APZ42_032178 (Fasciclin-1 fasciclin i fas i fcn-like protein), Daphnia magna

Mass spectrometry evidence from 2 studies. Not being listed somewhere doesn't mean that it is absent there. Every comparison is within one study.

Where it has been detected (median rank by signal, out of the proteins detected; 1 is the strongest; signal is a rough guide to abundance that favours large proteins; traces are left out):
• whole organism: no. 190 of 2300 (1 study)
• whole body: no. 380 of 4400 (1 study)
• gut: no. 750 of 5000 (1 study)